**Bifunctional polynucleotide phosphatase/kinase (PF3D7_1363200), Plasmodium falciparum**

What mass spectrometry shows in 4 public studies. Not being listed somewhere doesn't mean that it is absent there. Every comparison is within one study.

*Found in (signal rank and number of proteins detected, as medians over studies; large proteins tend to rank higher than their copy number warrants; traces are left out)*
stage V gametocytes | #1200 of 2300 (1 study)
cultured cells | #1700 of 3800 (2 studies, 1600 to 1900)
asexual blood stage (Plasmodium falciparum with Homo sapiens) | #2200 of 5900 (1 study)
gametocytes | #2600 of 4300 (1 study)

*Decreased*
Plasmodium falciparum IGP2 gametocytes in cultured human red blood cells; DPL deletion vs wild type, day 6: 1.5x (n=4)
Plasmodium falciparum IGP2 gametocytes in cultured human red blood cells; DPL deletion vs wild type, day 9: 2x (n=4)
Plasmodium falciparum IGP2 gametocytes in cultured human red blood cells; DPL deletion vs wild type, day 12: 2.6x (n=4)